# VIT_10s0003g03180 (Phospho-N-acetylmuramoyl-pentapeptide-transferase-like), Vitis vinifera

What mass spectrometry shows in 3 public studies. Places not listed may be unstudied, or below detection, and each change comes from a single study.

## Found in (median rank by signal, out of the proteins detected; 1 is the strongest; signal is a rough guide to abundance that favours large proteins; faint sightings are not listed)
  leaf petiole; no. 140 of 3900 (1 study)
  leaf petiole (Vitis vinifera with Grapevine red blotch virus); no. 140 of 4000 (1 study)
  berry mesocarp; no. 240 of 1400 (1 study)
  young leaf (Vitis vinifera with Grapevine red blotch virus); no. 340 of 2400 (1 study)
  young leaf; no. 370 of 2400 (1 study)
  leaf (Vitis vinifera with Grapevine red blotch virus); no. 990 of 3000 (1 study)
  leaf; no. 1000 of 2900 (1 study)
  berry skin (Vitis vinifera with Vitis berlandieri with Vitis riparia); no. 670 of 1000 (1 study)

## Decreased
  veraison vs pre-veraison, in berry mesocarp of Niagara Rosada grapevine: 1.8-fold (n=3)
  post-veraison vs pre-veraison, in berry mesocarp of Niagara Rosada grapevine: 4.9-fold (n=3)
  post-veraison vs veraison, in berry mesocarp of Niagara Rosada grapevine: 2.7-fold (n=3)